## Saccharomyces cerevisiae ECM7 – Protein ECM7

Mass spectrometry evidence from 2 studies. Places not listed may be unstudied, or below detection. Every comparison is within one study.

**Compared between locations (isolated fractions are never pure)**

• Elo3-isolated ER membranes vs whole cell lysate [Saccharomyces cerevisiae cells expressing Elo3 bait grown in SCD complete medium]: 13x higher (n=3)
• Rtn1-isolated ER membranes vs whole cell lysate [Saccharomyces cerevisiae cells expressing Rtn1 bait grown in SCD complete medium]: 15x higher (n=3)

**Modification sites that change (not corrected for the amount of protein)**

• S362 phosphorylation (Q06200): nitrogen starvation vs exponential growth, wild type [Saccharomyces cerevisiae wild-type cells grown in synthetic dextrose complete medium]: 1.9x higher (n=6)
• T376 phosphorylation (Q06200): nitrogen starvation vs exponential growth, wild type [Saccharomyces cerevisiae wild-type cells grown in synthetic dextrose complete medium]: 2.7x lower (n=6)